== FAU – 40S ribosomal protein S30 in Canis lupus [E2RC86] ==

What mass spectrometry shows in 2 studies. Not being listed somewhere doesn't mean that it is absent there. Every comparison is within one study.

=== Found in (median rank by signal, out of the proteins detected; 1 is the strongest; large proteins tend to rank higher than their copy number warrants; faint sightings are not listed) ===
  endothelial colony-forming cells [no. 290 of 7200 (1 study)]

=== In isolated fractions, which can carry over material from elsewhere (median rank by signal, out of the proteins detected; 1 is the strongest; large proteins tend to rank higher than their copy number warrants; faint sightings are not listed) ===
  duodenum, mucus [no. 440 of 3300 (1 study)]
  ileum, mucus [no. 540 of 3100 (1 study)]
  cecum, mucus [no. 530 of 2700 (1 study)]
  jejunum, mucus [no. 670 of 3500 (1 study)]
  distal colon, mucus [no. 840 of 3600 (1 study)]